**RIPA-insoluble liver proteome in severe alcohol-related hepatitis compared with healthy human liver (1 to 256 of 513)**

The detergent-insoluble pellet of liver homogenates was compared between two groups. One is explants from patients with severe, steroid-unresponsive alcohol-related hepatitis. The other is non-tumour liver from resections for colorectal metastases. The pellet enriches cytoskeletal, extracellular matrix and aggregated proteins.

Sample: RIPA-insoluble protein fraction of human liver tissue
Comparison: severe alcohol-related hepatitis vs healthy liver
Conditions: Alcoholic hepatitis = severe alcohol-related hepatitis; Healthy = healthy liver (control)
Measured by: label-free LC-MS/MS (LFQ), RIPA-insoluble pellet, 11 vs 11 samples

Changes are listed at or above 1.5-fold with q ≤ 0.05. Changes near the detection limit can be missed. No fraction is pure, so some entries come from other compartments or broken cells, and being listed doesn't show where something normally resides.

Of 1677 proteins tested, 249 were higher and 264 lower in “Alcoholic hepatitis” than in “Healthy”.

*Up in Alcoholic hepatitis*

| gene | accession | protein name | factor | consistent replicates |
| --- | --- | --- | --- | --- |
| SQSTM1 | Q13501 | Sequestosome-1 | 81x | 11/11 |
| AKR1B10 | O60218 | Aldo-keto reductase family 1 member B10 | 31x | 11/11 |
| MPO | P05164 | Myeloperoxidase | 24x | 10/11 |
| LAMB1 | P07942 | Laminin subunit beta-1 | 17x | 11/11 |
| RPL5 | P46777 | Large ribosomal subunit protein uL18 | 15x | 11/11 |
| F13A1 | P00488 | Coagulation factor XIII A chain | 14x | 11/11 |
| UBA52 | P62987 | Ubiquitin-ribosomal protein eL40 fusion protein | 11x | 11/11 |
| FHL2 | Q14192 | Four and a half LIM domains protein 2 | 11x | 11/11 |
| RPS27A/UBB/UBC | P62979 | Ubiquitin-ribosomal protein eS31 fusion protein | 9.9x | 11/11 |
| EFEMP1 | Q12805 | EGF-containing fibulin-like extracellular matrix protein 1 | 9.7x | 11/11 |
| MSN | P26038 | Moesin | 9.6x | 11/11 |
| LAMC1 | P11047 | Laminin subunit gamma-1 | 8.4x | 11/11 |
| ASPN | Q9BXN1 | Asporin | 8.3x | 11/11 |
| LTF | P02788 | Lactotransferrin | 7.8x | 9/11 |
| ANXA2/ANXA2P2 | P07355 | Annexin A2 | 7.5x | 11/11 |
| LGALS3 | P17931 | Galectin-3 | 7.3x | 11/11 |
| AKR1B1 | P15121 | Aldo-keto reductase family 1 member B1 | 7.1x | 11/11 |
| FTL | P02792 | Ferritin light chain | 6.9x | 11/11 |
| COL5A1 | P20908 | Collagen alpha-1(V) chain | 6.8x | 11/11 |
| MVP | Q14764 | Major vault protein | 6.8x | 11/11 |
| VWF | P04275 | von Willebrand factor | 6.6x | 10/11 |
| LAMA5 | O15230 | Laminin subunit alpha-5 | 6x | 11/11 |
| AGRN | O00468 | Agrin | 5.9x | 11/11 |
| PSAP | P07602 | Prosaposin | 5.9x | 11/11 |
| CTSG | P08311 | Cathepsin G | 5.8x | 10/11 |
| RPL4 | P36578 | Large ribosomal subunit protein uL4 | 5.8x | 11/11 |
| S100A11 | P31949 | Protein S100-A11 | 5.7x | 11/11 |
| DNAJB2 | P25686 | DnaJ homolog subfamily B member 2 | 5.6x | 9/9 |
| COL3A1 | P02461 | Collagen alpha-1(III) chain | 5.6x | 11/11 |
| SERPINA3 | P01011 | Alpha-1-antichymotrypsin | 5.5x | 10/10 |
| NID1 | P14543 | Nidogen-1 | 5.5x | 11/11 |
| COL14A1 | Q05707 | Collagen alpha-1(XIV) chain | 5.4x | 11/11 |
| LAMB2 | P55268 | Laminin subunit beta-2 | 5.4x | 11/11 |
| RPL13A | P40429 | Large ribosomal subunit protein uL13 | 5.3x | 10/10 |
| CSRP2 | Q16527 | Cysteine and glycine-rich protein 2 | 5.2x | 11/11 |
| FBN1 | P35555 | Fibrillin-1 | 5.2x | 11/11 |
| H4C1 | P62805 | Histone H4 | 5.1x | 11/11 |
| COL5A2 | P05997 | Collagen alpha-2(V) chain | 5.1x | 11/11 |
| ANXA5 | P08758 | Annexin A5 | 5.1x | 11/11 |
| MLF2 | Q15773 | Myeloid leukemia factor 2 | 4.9x | 9/11 |
| TGFBI | Q15582 | Transforming growth factor-beta-induced protein ig-h3 | 4.8x | 11/11 |
| ANXA1 | P04083 | Annexin A1 | 4.6x | 11/11 |
| RDX | P35241 | Radixin | 4.5x | 11/11 |
| TINAGL1 | Q9GZM7 | Tubulointerstitial nephritis antigen-like | 4.4x | 11/11 |
| COL4A1 | P02462 | Collagen alpha-1(IV) chain | 4.3x | 11/11 |
| FBLIM1 | Q8WUP2 | Filamin-binding LIM protein 1 | 4.3x | 9/10 |
| RPL10 | P27635 | Large ribosomal subunit protein uL16 | 4.3x | 10/11 |
| EZR | P15311 | Ezrin | 4.2x | 11/11 |
| LGALS4 | P56470 | Galectin-4 | 4.1x | 11/11 |
| SIAE | Q9HAT2 | Sialate O-acetylesterase | 4.1x | 10/10 |
| EMILIN1 | Q9Y6C2 | EMILIN-1 | 4.1x | 11/11 |
| IFITM1/IFITM2/IFITM3 | P13164 | Interferon-induced transmembrane protein 1 | 4.1x | 11/11 |
| AP2M1 | Q96CW1 | AP-2 complex subunit mu | 4x | 11/11 |
| CORO1A | P31146 | Coronin-1A | 3.9x | 11/11 |
| TNXB | P22105 | Tenascin-X | 3.9x | 11/11 |
| IQGAP1 | P46940 | Ras GTPase-activating-like protein IQGAP1 | 3.9x | 11/11 |
| COL4A2 | P08572 | Collagen alpha-2(IV) chain | 3.8x | 11/11 |
| LUM | P51884 | Lumican | 3.8x | 11/11 |
| RPL7 | P18124 | Large ribosomal subunit protein uL30 | 3.8x | 11/11 |
| GRN | P28799 | Progranulin | 3.8x | 11/11 |
| NID2 | Q14112 | Nidogen-2 | 3.7x | 11/11 |
| DEFA3 | P59666 | Neutrophil defensin 3 | 3.6x | 10/11 |
| DEFA1 | P59665 | Neutrophil defensin 1 | 3.6x | 10/11 |
| RPL35A | P18077 | Large ribosomal subunit protein eL33 | 3.6x | 11/11 |
| TM9SF2 | Q99805 | Transmembrane 9 superfamily member 2 | 3.6x | 9/9 |
| C7 | P10643 | Complement component C7 | 3.5x | 11/11 |
| RPS11 | P62280 | Small ribosomal subunit protein uS17 | 3.5x | 10/11 |
| SOD2 | P04179 | Superoxide dismutase [Mn], mitochondrial | 3.5x | 10/10 |
| COL6A1 | P12109 | Collagen alpha-1(VI) chain | 3.5x | 11/11 |
| RPS9 | P46781 | Small ribosomal subunit protein uS4 | 3.5x | 11/11 |
| STT3B | Q8TCJ2 | Dolichyl-diphosphooligosaccharide--protein glycosyltransferase subunit STT3B | 3.5x | 11/11 |
| COL1A1 | P02452 | Collagen alpha-1(I) chain | 3.4x | 11/11 |
| ANXA4 | P09525 | Annexin A4 | 3.4x | 11/11 |
| S100A10 | P60903 | Protein S100-A10 | 3.4x | 9/10 |
| H3C1/H3C15/H3-4/… | P68431 | Histone H3.1 | 3.4x | 11/11 |
| KRT7 | P08729 | Keratin, type II cytoskeletal 7 | 3.4x | 11/11 |
| COPA | P53621 | Coatomer subunit alpha | 3.4x | 11/11 |
| TAGLN | Q01995 | Transgelin | 3.3x | 11/11 |
| HKDC1 | Q2TB90 | Hexokinase HKDC1 | 3.3x | 10/11 |
| H3-3A | P84243 | Histone H3.3 | 3.3x | 11/11 |
| H2BC4 | P62807 | Histone H2B type 1-C/E/F/G/I | 3.3x | 11/11 |
| H2BC21 | Q16778 | Histone H2B type 2-E | 3.2x | 11/11 |
| GGT5 | P36269 | Glutathione hydrolase 5 proenzyme | 3.2x | 10/10 |
| INHBE | P58166 | Inhibin beta E chain | 3.1x | 10/11 |
| COL1A2 | P08123 | Collagen alpha-2(I) chain | 3.1x | 11/11 |
| RPL28 | P46779 | Large ribosomal subunit protein eL28 | 3.1x | 10/11 |
| SH3BGRL3 | Q9H299 | SH3 domain-binding glutamic acid-rich-like protein 3 | 3.1x | 10/11 |
| DPT | Q07507 | Dermatopontin | 3.1x | 10/11 |
| RPL18A | Q02543 | Large ribosomal subunit protein eL20 | 3x | 10/11 |
| CAV1 | Q03135 | Caveolin-1 | 3x | 10/11 |
| SUB1 | P53999 | Activated RNA polymerase II transcriptional coactivator p15 | 3x | 11/11 |
| DPYSL2 | Q16555 | Dihydropyrimidinase-related protein 2 | 3x | 11/11 |
| MACROH2A2 | Q9P0M6 | Core histone macro-H2A.2 | 2.9x | 10/11 |
| COL6A2 | P12110 | Collagen alpha-2(VI) chain | 2.9x | 11/11 |
| RPL21 | P46778 | Large ribosomal subunit protein eL21 | 2.9x | 11/11 |
| NOP10/NAP1L6P | Q9NPE3 | H/ACA ribonucleoprotein complex subunit 3 | 2.8x | 6/7 |
| RPS4X | P62701 | Small ribosomal subunit protein eS4, X isoform | 2.8x | 11/11 |
| COL2A1 | P02458 | Collagen alpha-1(II) chain | 2.8x | 11/11 |
| RPL3 | P39023 | Large ribosomal subunit protein uL3 | 2.8x | 11/11 |
| HSPG2 | P98160 | Basement membrane-specific heparan sulfate proteoglycan core protein | 2.8x | 11/11 |
| CTSD | P07339 | Cathepsin D | 2.8x | 11/11 |
| KRT19 | P08727 | Keratin, type I cytoskeletal 19 | 2.8x | 10/11 |
| GARS1 | P41250 | Glycine--tRNA ligase | 2.8x | 10/10 |
| LCP1 | P13796 | Plastin-2 | 2.7x | 11/11 |
| RPS3A | P61247 | Small ribosomal subunit protein eS1 | 2.7x | 11/11 |
| MYH10 | P35580 | Myosin-10 | 2.7x | 11/11 |
| DPYSL3 | Q14195 | Dihydropyrimidinase-related protein 3 | 2.7x | 11/11 |
| UBA1 | P22314 | Ubiquitin-like modifier-activating enzyme 1 | 2.7x | 11/11 |
| MYO1D | O94832 | Unconventional myosin-Id | 2.6x | 10/11 |
| ACOT9 | Q9Y305 | Acyl-coenzyme A thioesterase 9, mitochondrial | 2.6x | 9/11 |
| TMSB4X | P62328 | Thymosin beta-4 | 2.6x | 11/11 |
| LYZ | P61626 | Lysozyme C | 2.6x | 11/11 |
| B2M | P61769 | Beta-2-microglobulin | 2.6x | 11/11 |
| PTPN6 | P29350 | Tyrosine-protein phosphatase non-receptor type 6 | 2.6x | 11/11 |
| HSD17B11 | Q8NBQ5 | Estradiol 17-beta-dehydrogenase 11 | 2.6x | 8/9 |
| RPL35 | P42766 | Large ribosomal subunit protein uL29 | 2.6x | 8/9 |
| VCAN | P13611 | Versican core protein | 2.5x | 10/10 |
| MRPL24 | Q96A35 | Large ribosomal subunit protein uL24m | 2.5x | 8/9 |
| C1QC | P02747 | Complement C1q subcomponent subunit C | 2.5x | 9/11 |
| DBN1 | Q16643 | Drebrin | 2.5x | 9/11 |
| RPS18 | P62269 | Small ribosomal subunit protein uS13 | 2.4x | 11/11 |
| RPS6 | P62753 | Small ribosomal subunit protein eS6 | 2.4x | 11/11 |

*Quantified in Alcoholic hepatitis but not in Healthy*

| gene | protein id | name | replicates detected |
| --- | --- | --- | --- |
| PLD3 | Q8IV08 | 5'-3' exonuclease PLD3 | 10/11 |
| NPC2 | P61916 | NPC intracellular cholesterol transporter 2 | 11/11 |
| CAPG | P40121 | Macrophage-capping protein | 11/11 |
| UBD | O15205 | Ubiquitin D | 9/11 |
| THBS2 | P35442 | Thrombospondin-2 | 9/11 |
| CTSA | P10619 | Lysosomal protective protein | 9/11 |
| PLSCR1 | O15162 | Phospholipid scramblase 1 | 9/11 |
| PSMB10 | P40306 | Proteasome subunit beta type-10 | 11/11 |
| SFXN3 | Q9BWM7 | Sideroflexin-3 | 9/11 |
| GLG1 | Q92896 | Golgi apparatus protein 1 | 9/11 |

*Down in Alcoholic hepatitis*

| gene | accession | protein | factor | consistent replicates |
| --- | --- | --- | --- | --- |
| ADH4 | P08319 | All-trans-retinol dehydrogenase [NAD(+)] ADH4 | 23x | 11/11 |
| KHK | P50053 | Ketohexokinase | 18x | 11/11 |
| GSTA1 | P08263 | Glutathione S-transferase A1 | 15x | 11/11 |
| TKFC | Q3LXA3 | Triokinase/FMN cyclase | 15x | 9/9 |
| PPL | O60437 | Periplakin | 13x | 11/11 |
| AKR1D1 | P51857 | Aldo-keto reductase family 1 member D1 | 13x | 6/6 |
| SLC2A2 | P11168 | Solute carrier family 2, facilitated glucose transporter member 2 | 12x | 5/5 |
| PHGDH | O43175 | D-3-phosphoglycerate dehydrogenase | 12x | 10/10 |
| GSTA2 | P09210 | Glutathione S-transferase A2 | 12x | 11/11 |
| PALM3 | A6NDB9 | Paralemmin-3 | 12x | 6/6 |
| GLDC | P23378 | Glycine dehydrogenase (decarboxylating), mitochondrial | 11x | 11/11 |
| ADH6 | P28332 | Alcohol dehydrogenase 6 | 11x | 11/11 |
| ALDH1L1 | O75891 | Cytosolic 10-formyltetrahydrofolate dehydrogenase | 11x | 11/11 |
| ACSM3 | Q53FZ2 | Acyl-coenzyme A synthetase ACSM3, mitochondrial | 11x | 5/5 |
| HSD17B6 | O14756 | 17-beta-hydroxysteroid dehydrogenase type 6 | 9.8x | 5/5 |
| RDH16 | O75452 | Retinol dehydrogenase 16 | 9.4x | 8/8 |
| SORD | Q00796 | Sorbitol dehydrogenase | 8.5x | 11/11 |
| SPTBN2 | O15020 | Spectrin beta chain, non-erythrocytic 2 | 8.3x | 11/11 |
| HAO2 | Q9NYQ3 | 2-Hydroxyacid oxidase 2 | 7.6x | 2/2 |
| DPYS | Q14117 | Dihydropyrimidinase | 7.5x | 11/11 |
| PRKAB2 | O43741 | 5'-AMP-activated protein kinase subunit beta-2 | 7.4x | 3/3 |
| PON1 | P27169 | Serum paraoxonase/arylesterase 1 | 7.2x | 9/9 |
| DMGDH | Q9UI17 | Dimethylglycine dehydrogenase, mitochondrial | 6.3x | 9/9 |
| ACOX2 | Q99424 | Peroxisomal acyl-coenzyme A oxidase 2 | 6.3x | 11/11 |
| GLYAT | Q6IB77 | Glycine N-acyltransferase | 6.2x | 9/9 |
| FTCD | O95954 | Formimidoyltransferase-cyclodeaminase | 6.2x | 11/11 |
| GYG2 | O15488 | Glycogenin-2 | 6.2x | 7/7 |
| VIL1 | P09327 | Villin-1 | 5.8x | 11/11 |
| GLYCTK | Q8IVS8 | Glycerate kinase | 5.8x | 11/11 |
| ADH1A | P07327 | Alcohol dehydrogenase 1A | 5.7x | 11/11 |
| HOGA1 | Q86XE5 | 4-hydroxy-2-oxoglutarate aldolase, mitochondrial | 5.6x | 7/7 |
| CGNL1 | Q0VF96 | Cingulin-like protein 1 | 5.5x | 11/11 |
| FMO5 | P49326 | Flavin-containing monooxygenase 5 | 5.4x | 11/11 |
| HMGCS2 | P54868 | Hydroxymethylglutaryl-CoA synthase, mitochondrial | 5.4x | 11/11 |
| ACAT2 | Q9BWD1 | Acetyl-CoA acetyltransferase, cytosolic | 5.4x | 7/7 |
| GALK1 | P51570 | Galactokinase | 5.4x | 11/11 |
| ACADSB | P45954 | Short/branched chain specific acyl-CoA dehydrogenase, mitochondrial | 5.3x | 11/11 |
| ADH1B | P00325 | All-trans-retinol dehydrogenase [NAD(+)] ADH1B | 5.2x | 11/11 |
| CES1 | P23141 | Liver carboxylesterase 1 | 5.2x | 11/11 |
| AGL | P35573 | Glycogen debranching enzyme | 4.9x | 11/11 |
| ADH1C | P00326 | Alcohol dehydrogenase 1C | 4.8x | 11/11 |
| AGMAT | Q9BSE5 | Guanidino acid hydrolase, mitochondrial | 4.8x | 11/11 |
| SPTA1 | P02549 | Spectrin alpha chain, erythrocytic 1 | 4.6x | 6/6 |
| DHRS1 | Q96LJ7 | Dehydrogenase/reductase SDR family member 1 | 4.6x | 11/11 |
| HMGCS1 | Q01581 | Hydroxymethylglutaryl-CoA synthase, cytoplasmic | 4.5x | 8/8 |
| TF | P02787 | Serotransferrin | 4.5x | 11/11 |
| ACACB | O00763 | Acetyl-CoA carboxylase 2 | 4.4x | 8/8 |
| ACAA1 | P09110 | 3-ketoacyl-CoA thiolase, peroxisomal | 4.2x | 11/11 |
| DHRS4/DHRS4L2 | Q9BTZ2 | Dehydrogenase/reductase SDR family member 4 | 4.2x | 11/11 |
| CDH2 | P19022 | Cadherin-2 | 4.2x | 5/5 |
| HMGN2 | P05204 | Non-histone chromosomal protein HMG-17 | 4.1x | 10/11 |
| ARFGAP2 | Q8N6H7 | ADP-ribosylation factor GTPase-activating protein 2 | 4x | 10/10 |
| LMO7 | Q8WWI1 | LIM domain only protein 7 | 4x | 10/10 |
| SULT1A2 | P50226 | Sulfotransferase 1A2 | 4x | 11/11 |
| SULT1A1 | P50225 | Sulfotransferase 1A1 | 3.9x | 11/11 |
| MTHFD1 | P11586 | C-1-tetrahydrofolate synthase, cytoplasmic | 3.9x | 11/11 |
| SLC27A5 | Q9Y2P5 | Long-chain fatty acid transport protein 5 | 3.9x | 10/10 |
| CMBL | Q96DG6 | Carboxymethylenebutenolidase homolog | 3.8x | 5/6 |
| NUBPL | Q8TB37 | Iron-sulfur cluster transfer protein NUBPL | 3.8x | 9/9 |
| AIG1 | Q9NVV5 | Androgen-induced gene 1 protein | 3.8x | 5/5 |
| PBLD | P30039 | Phenazine biosynthesis-like domain-containing protein | 3.8x | 8/8 |
| GPD1 | P21695 | Glycerol-3-phosphate dehydrogenase [NAD(+)], cytoplasmic | 3.7x | 7/8 |
| EPHX1 | P07099 | Epoxide hydrolase 1 | 3.7x | 9/10 |
| HRG | P04196 | Histidine-rich glycoprotein | 3.7x | 10/10 |
| ALDH8A1 | Q9H2A2 | 2-aminomuconic semialdehyde dehydrogenase | 3.7x | 11/11 |
| GYS2 | P54840 | Glycogen [starch] synthase, liver | 3.6x | 11/11 |
| AMBP | P02760 | Protein AMBP | 3.6x | 5/5 |
| PTMS | P20962 | Parathymosin | 3.6x | 11/11 |
| A1CF | Q9NQ94 | APOBEC1 complementation factor | 3.6x | 11/11 |
| HAAO | P46952 | 3-hydroxyanthranilate 3,4-dioxygenase | 3.5x | 4/4 |
| ALDH2 | P05091 | Aldehyde dehydrogenase, mitochondrial | 3.5x | 11/11 |
| SULT1A4/SULT1A3 | P0DMN0 | Sulfotransferase 1A4 | 3.5x | 11/11 |
| MPDZ | O75970 | Multiple PDZ domain protein | 3.5x | 4/4 |
| RIDA | P52758 | 2-iminobutanoate/2-iminopropanoate deaminase | 3.5x | 8/8 |
| SULT2A1 | Q06520 | Sulfotransferase 2A1 | 3.5x | 11/11 |
| AFDN | P55196 | Afadin | 3.4x | 4/4 |
| ABHD14B | Q96IU4 | Putative protein-lysine deacylase ABHD14B | 3.4x | 11/11 |
| SEC14L2 | O76054 | SEC14-like protein 2 | 3.4x | 9/9 |
| CA2 | P00918 | Carbonic anhydrase 2 | 3.4x | 11/11 |
| ACOT13 | Q9NPJ3 | Acyl-coenzyme A thioesterase 13 | 3.4x | 9/9 |
| COMT | P21964 | Catechol O-methyltransferase | 3.4x | 11/11 |
| KIAA1217 | Q5T5P2 | Sickle tail protein homolog | 3.4x | 3/3 |
| ALAD | P13716 | Delta-aminolevulinic acid dehydratase | 3.3x | 8/8 |
| BHMT | Q93088 | Betaine--homocysteine S-methyltransferase 1 | 3.3x | 11/11 |
| CYP4F2 | P78329 | Cytochrome P450 4F2 | 3.3x | 9/9 |
| GATM | P50440 | Glycine amidinotransferase, mitochondrial | 3.3x | 10/11 |
| SOD1 | P00441 | Superoxide dismutase [Cu-Zn] | 3.3x | 11/11 |
| BDH1 | Q02338 | D-beta-hydroxybutyrate dehydrogenase, mitochondrial | 3.3x | 10/11 |
| AK4 | P27144 | Adenylate kinase 4, mitochondrial | 3.2x | 9/10 |
| ACSM2B | Q68CK6 | Acyl-coenzyme A synthetase ACSM2B, mitochondrial | 3.2x | 11/11 |
| ACSM2A | Q08AH3 | Acyl-coenzyme A synthetase ACSM2A, mitochondrial | 3.2x | 11/11 |
| ALDH7A1 | P49419 | Alpha-aminoadipic semialdehyde dehydrogenase | 3.2x | 6/6 |
| KNG1 | P01042 | Kininogen-1 | 3.2x | 11/11 |
| ALDH6A1 | Q02252 | Methylmalonate-semialdehyde/malonate-semialdehyde dehydrogenase [acylating], mitochondrial | 3.1x | 11/11 |
| ACSL5 | Q9ULC5 | Long-chain-fatty-acid--CoA ligase 5 | 3.1x | 10/10 |
| CDH1 | P12830 | Cadherin-1 | 3.1x | 10/10 |
| PRDX6 | P30041 | Peroxiredoxin-6 | 3.1x | 11/11 |
| ACAT1 | P24752 | Acetyl-CoA acetyltransferase, mitochondrial | 3x | 11/11 |
| MPST | P25325 | 3-mercaptopyruvate sulfurtransferase | 3x | 10/11 |
| UPB1 | Q9UBR1 | Beta-ureidopropionase | 3x | 5/5 |
| MAT1A | Q00266 | S-adenosylmethionine synthase isoform type-1 | 3x | 11/11 |
| MCCC2 | Q9HCC0 | Methylcrotonoyl-CoA carboxylase beta chain, mitochondrial | 3x | 11/11 |
| GC | P02774 | Vitamin D-binding protein | 3x | 11/11 |
| CENPV | Q7Z7K6 | Centromere protein V | 3x | 9/10 |
| SELENBP1 | Q13228 | Methanethiol oxidase | 3x | 10/11 |
| LSR | Q86X29 | Lipolysis-stimulated lipoprotein receptor | 3x | 8/8 |
| CYP2C9 | P11712 | Cytochrome P450 2C9 | 2.9x | 6/6 |
| UGT2B7 | P16662 | UDP-glucuronosyltransferase 2B7 | 2.9x | 5/5 |
| BLVRB | P30043 | Flavin reductase (NADPH) | 2.9x | 11/11 |
| RPS10/RPS10P5 | P46783 | Small ribosomal subunit protein eS10 | 2.9x | 9/10 |
| MSRA | Q9UJ68 | Mitochondrial peptide methionine sulfoxide reductase | 2.9x | 4/4 |
| GLUD1/GLUD2 | P00367 | Glutamate dehydrogenase 1, mitochondrial | 2.9x | 11/11 |
| HNRNPM | P52272 | Heterogeneous nuclear ribonucleoprotein M | 2.9x | 11/11 |
| PHKB | Q93100 | Phosphorylase b kinase regulatory subunit beta | 2.9x | 8/9 |
| IQGAP2 | Q13576 | Ras GTPase-activating-like protein IQGAP2 | 2.8x | 11/11 |
| HBB | P68871 | Hemoglobin subunit beta | 2.8x | 9/11 |
| PON3 | Q15166 | Serum paraoxonase/lactonase 3 | 2.8x | 5/5 |
| FAHD2A/FAHD2B | Q96GK7 | Oxaloacetate tautomerase FAHD2A, mitochondrial | 2.8x | 10/10 |
| CYP2C19 | P33261 | Cytochrome P450 2C19 | 2.8x | 6/6 |
| SNTB1 | Q13884 | Beta-1-syntrophin | 2.8x | 10/10 |
| CYP4F3 | Q08477 | Cytochrome P450 4F3 | 2.8x | 9/9 |
| PEBP1 | P30086 | Phosphatidylethanolamine-binding protein 1 | 2.7x | 10/11 |

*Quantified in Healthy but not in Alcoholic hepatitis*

| gene | accession | description | replicates detected |
| --- | --- | --- | --- |
| CYP1A2 | P05177 | Cytochrome P450 1A2 | 10/11 |
| BBOX1 | O75936 | Gamma-butyrobetaine dioxygenase | 11/11 |

SQSTM1 and ubiquitin-containing groups rise steeply. So do the neutrophil proteins myeloperoxidase, cathepsin G and lactotransferrin, the basement-membrane laminins, and the fibrillar collagens III and V. Histones and ribosomal proteins are broadly higher in the pellet from hepatitis livers. This may reflect greater cellularity from infiltrates and ductular reaction, as well as differences in what the pellet retains.